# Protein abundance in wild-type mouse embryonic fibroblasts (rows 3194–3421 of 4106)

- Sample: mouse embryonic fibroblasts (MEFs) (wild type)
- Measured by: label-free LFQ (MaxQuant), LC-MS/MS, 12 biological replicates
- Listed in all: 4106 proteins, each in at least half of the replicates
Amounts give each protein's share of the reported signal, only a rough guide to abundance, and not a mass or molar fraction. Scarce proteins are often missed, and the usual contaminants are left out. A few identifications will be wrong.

| rank | gene name | name | share (ppm) | found in |
| --- | --- | --- | --- | --- |
| 3194 | Thoc1 | THO complex subunit 1 | 9.6 | 10/12 |
| 3195 | Lmcd1 | LIM and cysteine-rich domains protein 1 | 9.6 | 11/12 |
| 3196 | Gemin5 | Gem-associated protein 5 | 9.6 | 12/12 |
| 3197 | Rbm5 | RNA-binding protein 5 | 9.6 | 9/12 |
| 3198 | Rufy1 | RUN and FYVE domain-containing protein 1 | 9.6 | 12/12 |
| 3199 | Cfap36 | Cilia- and flagella-associated protein 36 | 9.6 | 12/12 |
| 3200 | Cdkn1b | Cyclin-dependent kinase inhibitor 1B | 9.6 | 11/12 |
| 3201 | Rrp15 | RRP15-like protein | 9.5 | 11/12 |
| 3202 | Lsg1 | Large subunit GTPase 1 homolog | 9.5 | 12/12 |
| 3203 | Casp6 | Caspase-6 | 9.5 | 11/12 |
| 3204 | Exosc3 | Exosome complex component RRP40 | 9.5 | 10/12 |
| 3205 | Pih1d1 | PIH1 domain-containing protein 1 | 9.5 | 9/12 |
| 3206 | Mrpl3 | Large ribosomal subunit protein uL3m | 9.5 | 8/12 |
| 3207 | Commd1 | COMM domain-containing protein 1 | 9.5 | 9/12 |
| 3208 | Adat2 | tRNA-specific adenosine deaminase 2 | 9.5 | 12/12 |
| 3209 | Dhrs7b | Dehydrogenase/reductase SDR family member 7B | 9.4 | 11/12 |
| 3210 | Txnip | Thioredoxin-interacting protein | 9.4 | 8/12 |
| 3211 | Spin1 | Spindlin-1 | 9.4 | 12/12 |
| 3212 | Cluh | Clustered mitochondria protein homolog | 9.4 | 12/12 |
| 3213 | Agl | Glycogen debranching enzyme | 9.4 | 11/12 |
| 3214 | Gins3 | DNA replication complex GINS protein PSF3 | 9.3 | 12/12 |
| 3215 | Ptrhd1 | Putative peptidyl-tRNA hydrolase PTRHD1 | 9.3 | 12/12 |
| 3216 | Plaur | Urokinase plasminogen activator surface receptor | 9.3 | 10/12 |
| 3217 | Fhip2a | FHF complex subunit HOOK interacting protein 2A | 9.3 | 12/12 |
| 3218 | Snx30 | Sorting nexin-30 | 9.3 | 12/12 |
| 3219 | Usp24 | Ubiquitin carboxyl-terminal hydrolase 24 | 9.2 | 11/12 |
| 3220 | Tprkb | EKC/KEOPS complex subunit Tprkb | 9.2 | 12/12 |
| 3221 | Mrrf | Ribosome-recycling factor, mitochondrial | 9.2 | 10/12 |
| 3222 | Eri1 | 3'-5' exoribonuclease 1 | 9.2 | 10/12 |
| 3223 | Parn | Poly(A)-specific ribonuclease PARN | 9.2 | 11/12 |
| 3224 | Rflnb | Refilin-B | 9.2 | 12/12 |
| 3225 | Tmx2 | Thioredoxin-related transmembrane protein 2 | 9.2 | 12/12 |
| 3226 | Polr2j | DNA-directed RNA polymerase II subunit RPB11 | 9.2 | 12/12 |
| 3227 | Cdc42se2 | CDC42 small effector protein 2 | 9.1 | 9/12 |
| 3228 | Ttc27 | Tetratricopeptide repeat protein 27 | 9.1 | 10/12 |
| 3229 | Mrpl14 | Large ribosomal subunit protein uL14m | 9.1 | 12/12 |
| 3230 | Kti12 | Protein KTI12 homolog | 9.1 | 11/12 |
| 3231 | Arhgef25 | Rho guanine nucleotide exchange factor 25 | 9.1 | 12/12 |
| 3232 | Relch | RAB11-binding protein RELCH | 9 | 12/12 |
| 3233 | Adgrl2 | Adhesion G protein-coupled receptor L2 | 9 | 11/12 |
| 3234 | Rnf7 | RING-box protein 2 | 9 | 10/12 |
| 3235 | Dap | Death-associated protein 1 | 9 | 11/12 |
| 3236 | Gna13 | Guanine nucleotide-binding protein subunit alpha-13 | 9 | 12/12 |
| 3237 | Cers5 | Ceramide synthase 5 | 9 | 11/12 |
| 3238 | Noc2l | NOC2 like nucleolar associated transcriptional repressor | 9 | 11/12 |
| 3239 | Axl | Tyrosine-protein kinase receptor UFO | 9 | 12/12 |
| 3240 | Nelfb | Negative elongation factor B | 9 | 12/12 |
| 3241 | Ep400 | E1A-binding protein p400 | 9 | 7/12 |
| 3242 | Chm | Rab proteins geranylgeranyltransferase component A 1 | 9 | 12/12 |
| 3243 | Ano10 | Anoctamin-10 | 9 | 11/12 |
| 3244 | Cyth3 | Cytohesin-3 | 8.9 | 12/12 |
| 3245 | Rap1a | Ras-related protein Rap-1A | 8.9 | 8/12 |
| 3246 | Med23 | Mediator of RNA polymerase II transcription subunit 23 | 8.9 | 12/12 |
| 3247 | Tacc3 | Transforming acidic coiled-coil-containing protein 3 | 8.9 | 12/12 |
| 3248 | Fntb | Protein farnesyltransferase subunit beta | 8.9 | 12/12 |
| 3249 | Scamp2 | Secretory carrier-associated membrane protein 2 | 8.9 | 11/12 |
| 3250 | Hdhd3 | Haloacid dehalogenase-like hydrolase domain-containing protein 3 | 8.9 | 12/12 |
| 3251 | Samd4a | Protein Smaug homolog 1 | 8.9 | 12/12 |
| 3252 | Cdk9 | Cyclin-dependent kinase 9 | 8.9 | 12/12 |
| 3253 | Runx2 | Runt-related transcription factor 2 | 8.9 | 11/12 |
| 3254 | Ube2a | Ubiquitin-conjugating enzyme E2 A | 8.9 | 11/12 |
| 3255 | Znf593 | Zinc finger protein 593 | 8.9 | 10/12 |
| 3256 | Mlf2 | Myeloid leukemia factor 2 | 8.9 | 12/12 |
| 3257 | Fnbp1 | Formin-binding protein 1 | 8.9 | 11/12 |
| 3258 | Mest | Mesoderm-specific transcript protein | 8.8 | 10/12 |
| 3259 | Scarb1 | Scavenger receptor class B member 1 | 8.8 | 9/12 |
| 3260 | Unc119b | Protein unc-119 homolog B | 8.8 | 12/12 |
| 3261 | Cx3cl1 | Fractalkine | 8.8 | 10/12 |
| 3262 | Abr | Active breakpoint cluster region-related protein | 8.8 | 12/12 |
| 3263 | Tpmt | Thiopurine S-methyltransferase | 8.8 | 10/12 |
| 3264 | Prrx2 | Paired mesoderm homeobox protein 2 | 8.8 | 10/12 |
| 3265 | Mdc1 | Mediator of DNA damage checkpoint protein 1 | 8.8 | 12/12 |
| 3266 | Ints11 | Integrator complex subunit 11 | 8.8 | 12/12 |
| 3267 | Cstf2t | Cleavage stimulation factor subunit 2 tau variant | 8.7 | 10/12 |
| 3268 | Zc2hc1a | Zinc finger C2HC domain-containing protein 1A | 8.7 | 10/12 |
| 3269 | Pon2 | Serum paraoxonase/arylesterase 2 | 8.7 | 12/12 |
| 3270 | Svil | Supervillin | 8.7 | 10/12 |
| 3271 | Limd2 | LIM domain-containing protein 2 | 8.7 | 11/12 |
| 3272 | Clasp2 | CLIP-associating protein 2 | 8.7 | 12/12 |
| 3273 | Utp18 | U3 small nucleolar RNA-associated protein 18 homolog | 8.7 | 11/12 |
| 3274 | Ublcp1 | Ubiquitin-like domain-containing CTD phosphatase 1 | 8.7 | 11/12 |
| 3275 | Zc3h4 | Zinc finger CCCH domain-containing protein 4 | 8.7 | 12/12 |
| 3276 | Pcdhgc3 | Protocadherin gamma-C3 | 8.7 | 12/12 |
| 3277 | Coq6 | Ubiquinone biosynthesis monooxygenase COQ6, mitochondrial | 8.7 | 12/12 |
| 3278 | Inppl1 | Phosphatidylinositol 3,4,5-trisphosphate 5-phosphatase 2 | 8.7 | 10/12 |
| 3279 | Rhob | Rho-related GTP-binding protein RhoB | 8.6 | 12/12 |
| 3280 | Trim32 | E3 ubiquitin-protein ligase TRIM32 | 8.6 | 9/12 |
| 3281 | Acsl3 | Fatty acid CoA ligase Acsl3 | 8.6 | 7/12 |
| 3282 | Trappc11 | Trafficking protein particle complex subunit 11 | 8.6 | 10/12 |
| 3283 | Slc29a1 | Equilibrative nucleoside transporter 1 | 8.6 | 12/12 |
| 3284 | Dst | Dystonin | 8.6 | 12/12 |
| 3285 | Col18a1 | Collagen alpha-1(XVIII) chain | 8.6 | 12/12 |
| 3286 | Fbxo30 | F-box only protein 30 | 8.6 | 12/12 |
| 3287 | Slc38a2 | Sodium-coupled neutral amino acid symporter 2 | 8.5 | 9/12 |
| 3288 | Anapc2 | Anaphase-promoting complex subunit 2 | 8.5 | 10/12 |
| 3289 | Heatr5a | HEAT repeat-containing protein 5A | 8.5 | 12/12 |
| 3290 | Rbm7 | RNA-binding protein 7 | 8.5 | 12/12 |
| 3291 | Pde4d | 3',5'-cyclic-AMP phosphodiesterase 4D | 8.5 | 11/12 |
| 3292 | Itga6 | Integrin alpha-6 | 8.5 | 10/12 |
| 3293 | Plscr1 | Phospholipid scramblase 1 | 8.5 | 11/12 |
| 3294 | Nol7 | U3 small nucleolar RNA-associated protein NOL7 | 8.5 | 11/12 |
| 3295 | Kifc1 | Kinesin-like protein KIFC1 | 8.5 | 10/12 |
| 3296 | Hddc2 | 5'-deoxynucleotidase HDDC2 | 8.5 | 8/12 |
| 3297 | Cdk5rap3 | CDK5 regulatory subunit-associated protein 3 | 8.5 | 12/12 |
| 3298 | Ergic2 | Endoplasmic reticulum-Golgi intermediate compartment protein 2 | 8.5 | 11/12 |
| 3299 | Haus4 | HAUS augmin-like complex subunit 4 | 8.5 | 7/12 |
| 3300 | Vps37c | Vacuolar protein sorting-associated protein 37C | 8.4 | 12/12 |
| 3301 | Mrpl45 | Large ribosomal subunit protein mL45 | 8.4 | 11/12 |
| 3302 | Serpinf1 | Pigment epithelium-derived factor | 8.4 | 9/12 |
| 3303 | Ppp1r21 | Protein phosphatase 1 regulatory subunit 21 | 8.4 | 12/12 |
| 3304 | Arhgef17 | Rho guanine nucleotide exchange factor 17 | 8.4 | 12/12 |
| 3305 | Kank1 | KN motif and ankyrin repeat domains 1 | 8.4 | 12/12 |
| 3306 | Ppil2 | RING-type E3 ubiquitin-protein ligase PPIL2 | 8.4 | 7/12 |
| 3307 | Fcsk | L-fucose kinase | 8.4 | 12/12 |
| 3308 | Gclc | Glutamate--cysteine ligase catalytic subunit | 8.4 | 8/12 |
| 3309 | Dennd4c | DENN domain-containing protein 4C | 8.4 | 12/12 |
| 3310 | Aurkb | Aurora kinase B | 8.4 | 12/12 |
| 3311 | Las1l | Ribosomal biogenesis protein LAS1L | 8.4 | 12/12 |
| 3312 | Wtap | Pre-mRNA-splicing regulator WTAP | 8.4 | 12/12 |
| 3313 | H1f10 | H1 histone family, member X | 8.4 | 6/12 |
| 3314 | Ddx52 | Probable ATP-dependent RNA helicase DDX52 | 8.4 | 12/12 |
| 3315 | Amacr | Alpha-methylacyl-CoA racemase | 8.3 | 12/12 |
| 3316 | Eef1akmt1 | EEF1A lysine methyltransferase 1 | 8.3 | 12/12 |
| 3317 | Pom121 | Nuclear envelope pore membrane protein POM 121 | 8.3 | 10/12 |
| 3318 | Nol10 | Nucleolar protein 10 | 8.3 | 12/12 |
| 3319 | Ddx24 | ATP-dependent RNA helicase DDX24 | 8.3 | 12/12 |
| 3320 | Mrps17 | Small ribosomal subunit protein uS17m | 8.3 | 11/12 |
| 3321 | Psme3ip1 | PSME3-interacting protein | 8.3 | 9/12 |
| 3322 | Mcam | Cell surface glycoprotein MUC18 | 8.3 | 11/12 |
| 3323 | Vps50 | Syndetin | 8.3 | 11/12 |
| 3324 | Rprd2 | Regulation of nuclear pre-mRNA domain-containing protein 2 | 8.3 | 12/12 |
| 3325 | Mpc1 | Mitochondrial pyruvate carrier 1 | 8.3 | 10/12 |
| 3326 | Rptor | Regulatory-associated protein of mTOR | 8.3 | 8/12 |
| 3327 | Aplp2 | Amyloid beta precursor like protein 2 | 8.3 | 12/12 |
| 3328 | Dnajc11 | DnaJ homolog subfamily C member 11 | 8.2 | 10/12 |
| 3329 | Rcor1/Rcor3 | REST corepressor 1 | 8.2 | 11/12 |
| 3330 | Uprt | Uracil phosphoribosyltransferase homolog | 8.2 | 11/12 |
| 3331 | Specc1l | Cytospin-A | 8.2 | 8/12 |
| 3332 | Micos10 | MICOS complex subunit Mic10 | 8.2 | 9/12 |
| 3333 | Mtmr2 | Phosphatidylinositol-3,5-bisphosphate 3-phosphatase MTMR2 | 8.2 | 12/12 |
| 3334 | Rbm19 | Probable RNA-binding protein 19 | 8.2 | 11/12 |
| 3335 | Uxs1 | UDP-glucuronic acid decarboxylase 1 | 8.1 | 9/12 |
| 3336 | Babam1 | BRISC and BRCA1-A complex member 1 | 8.1 | 8/12 |
| 3337 | Tigar | Fructose-2,6-bisphosphatase TIGAR | 8.1 | 12/12 |
| 3338 | Psmg2 | Proteasome assembly chaperone 2 | 8.1 | 12/12 |
| 3339 | Ncapd3 | Condensin-2 complex subunit D3 | 8.1 | 12/12 |
| 3340 | Timp2 | Metalloproteinase inhibitor 2 | 8.1 | 11/12 |
| 3341 | Cybc1 | Cytochrome b-245 chaperone 1 | 8.1 | 10/12 |
| 3342 | Pbk | Lymphokine-activated killer T-cell-originated protein kinase | 8.1 | 12/12 |
| 3343 | Helb | DNA helicase B | 8.1 | 9/12 |
| 3344 | Nek9 | Serine/threonine-protein kinase Nek9 | 8 | 11/12 |
| 3345 | Pwp2 | Periodic tryptophan protein 2 homolog | 8 | 12/12 |
| 3346 | Sbno1 | Protein strawberry notch homolog 1 | 8 | 12/12 |
| 3347 | Sin3a | Paired amphipathic helix protein Sin3a | 8 | 11/12 |
| 3348 | Wapl | Wings apart-like protein homolog | 8 | 12/12 |
| 3349 | Prune2 | Protein prune homolog 2 | 8 | 8/12 |
| 3350 | Anpep | Aminopeptidase N | 8 | 12/12 |
| 3351 | Zc3h11a | Zinc finger CCCH domain-containing protein 11A | 8 | 11/12 |
| 3352 | Polr2l | DNA-directed RNA polymerases I, II, and III subunit RPABC5 | 8 | 12/12 |
| 3353 | Ciao2b | Cytosolic iron-sulfur assembly component 2B | 8 | 11/12 |
| 3354 | Ints14 | Integrator complex subunit 14 | 8 | 12/12 |
| 3355 | Anapc7 | Anaphase-promoting complex subunit 7 | 7.9 | 12/12 |
| 3356 | Lemd2 | LEM domain-containing protein 2 | 7.9 | 8/12 |
| 3357 | Ppil4 | Peptidyl-prolyl cis-trans isomerase-like 4 | 7.9 | 12/12 |
| 3358 | Tdrd3 | Tudor domain-containing protein 3 | 7.9 | 11/12 |
| 3359 | Slc12a9 | Solute carrier family 12 member 9 | 7.9 | 12/12 |
| 3360 | Gnpda2 | Glucosamine-6-phosphate deaminase 2 | 7.9 | 11/12 |
| 3361 | Tsen34 | tRNA-splicing endonuclease subunit Sen34 | 7.9 | 12/12 |
| 3362 | Wdr45b | WD repeat domain phosphoinositide-interacting protein 3 | 7.9 | 10/12 |
| 3363 | Pik3r4 | Phosphoinositide 3-kinase regulatory subunit 4 | 7.9 | 11/12 |
| 3364 | Wac | WW domain-containing adapter protein with coiled-coil | 7.9 | 11/12 |
| 3365 | Psmg3 | Proteasome assembly chaperone 3 | 7.8 | 12/12 |
| 3366 | Vps39 | Vam6/Vps39-like protein | 7.8 | 12/12 |
| 3367 | Ppp2r5c | Serine/threonine-protein phosphatase 2A 56 kDa regulatory subunit gamma isoform | 7.8 | 9/12 |
| 3368 | Isoc1 | Isochorismatase domain-containing protein 1 | 7.8 | 12/12 |
| 3369 | Fdx1 | Adrenodoxin, mitochondrial | 7.8 | 12/12 |
| 3370 | Aven | Cell death regulator Aven | 7.8 | 10/12 |
| 3371 | Mrps7 | Small ribosomal subunit protein uS7m | 7.8 | 12/12 |
| 3372 | Mtnd5 | NADH-ubiquinone oxidoreductase chain 5 | 7.8 | 12/12 |
| 3373 | Gm20441 | glutathione transferase | 7.8 | 12/12 |
| 3374 | Kctd5 | BTB/POZ domain-containing protein KCTD5 | 7.7 | 12/12 |
| 3375 | Nudcd3 | NudC domain-containing protein 3 | 7.7 | 12/12 |
| 3376 | Slmap | Sarcolemmal membrane-associated protein | 7.7 | 12/12 |
| 3377 | Tmed3 | Transmembrane emp24 domain-containing protein 3 | 7.7 | 8/12 |
| 3378 | Jund | Transcription factor JunD | 7.7 | 9/12 |
| 3379 | Surf6 | Surfeit locus protein 6 | 7.7 | 11/12 |
| 3380 | Mrpl13 | Large ribosomal subunit protein uL13m | 7.7 | 10/12 |
| 3381 | Eed | Polycomb protein EED | 7.7 | 11/12 |
| 3382 | Cnot7 | CCR4-NOT transcription complex subunit 7 | 7.7 | 10/12 |
| 3383 | Sel1l | Protein sel-1 homolog 1 | 7.7 | 8/12 |
| 3384 | Pold2 | DNA polymerase delta subunit 2 | 7.6 | 11/12 |
| 3385 | Morf4l1 | Mortality factor 4-like protein 1 | 7.6 | 11/12 |
| 3386 | Rps6ka4 | Ribosomal protein S6 kinase alpha-4 | 7.6 | 12/12 |
| 3387 | Ppp2r5e | Serine/threonine-protein phosphatase 2A 56 kDa regulatory subunit epsilon isoform | 7.6 | 10/12 |
| 3388 | Eif1ad | Probable RNA-binding protein EIF1AD | 7.6 | 8/12 |
| 3389 | Thumpd3 | tRNA (guanine(6)-N(2))-methyltransferase THUMP3 | 7.6 | 12/12 |
| 3390 | Taf15 | TAF15 RNA polymerase II, TATA box binding protein (TBP)-associated factor | 7.6 | 7/12 |
| 3391 | Top3b | DNA topoisomerase 3-beta-1 | 7.6 | 11/12 |
| 3392 | Smc6 | Structural maintenance of chromosomes protein 6 | 7.6 | 9/12 |
| 3393 | Ttc1 | Tetratricopeptide repeat protein 1 | 7.5 | 7/12 |
| 3394 | Ddx54 | ATP-dependent RNA helicase DDX54 | 7.5 | 12/12 |
| 3395 | Dnaja3 | DnaJ homolog subfamily A member 3, mitochondrial | 7.5 | 12/12 |
| 3396 | Ephb2 | Ephrin type-B receptor 2 | 7.5 | 12/12 |
| 3397 | Leo1 | RNA polymerase-associated protein LEO1 | 7.5 | 10/12 |
| 3398 | Pcid2 | PCI domain-containing protein 2 | 7.5 | 12/12 |
| 3399 | Rp2 | Protein XRP2 | 7.5 | 11/12 |
| 3400 | Lrrc8c | Volume-regulated anion channel subunit LRRC8C | 7.5 | 12/12 |
| 3401 | Trrap | Transformation/transcription domain-associated protein | 7.5 | 11/12 |
| 3402 | Rmdn3 | Regulator of microtubule dynamics protein 3 | 7.5 | 11/12 |
| 3403 | Cercam | Inactive glycosyltransferase 25 family member 3 | 7.5 | 10/12 |
| 3404 | Heatr5b | HEAT repeat-containing protein 5B | 7.5 | 12/12 |
| 3405 | Ric8a | Chaperone Ric-8A | 7.5 | 9/12 |
| 3406 | Skt | Sickle tail protein | 7.5 | 11/12 |
| 3407 | Ahcyl2 | Putative adenosylhomocysteinase 3 | 7.4 | 9/12 |
| 3408 | Itga7 | Integrin alpha-7 | 7.4 | 11/12 |
| 3409 | Wwc2 | Protein WWC2 | 7.4 | 12/12 |
| 3410 | Kat7 | Histone acetyltransferase KAT7 | 7.4 | 12/12 |
| 3411 | Nsmce1 | Non-structural maintenance of chromosomes element 1 homolog | 7.4 | 12/12 |
| 3412 | Eif4e2 | Eukaryotic translation initiation factor 4E type 2 | 7.4 | 12/12 |
| 3413 | Ccdc86 | Coiled-coil domain-containing protein 86 | 7.4 | 10/12 |
| 3414 | Lage3 | EKC/KEOPS complex subunit Lage3 | 7.4 | 12/12 |
| 3415 | Arhgap18 | Rho GTPase-activating protein 18 | 7.4 | 12/12 |
| 3416 | Timm23 | Mitochondrial import inner membrane translocase subunit Tim23 | 7.4 | 8/12 |
| 3417 | Scrn3 | Secernin-3 | 7.4 | 12/12 |
| 3418 | Ptpra | Receptor-type tyrosine-protein phosphatase alpha | 7.3 | 11/12 |
| 3419 | Tab1 | TGF-beta-activated kinase 1 and MAP3K7-binding protein 1 | 7.3 | 12/12 |
| 3420 | Saal1 | Protein SAAL1 | 7.3 | 12/12 |
| 3421 | Mlkl | Mixed lineage kinase domain-like protein | 7.3 | 12/12 |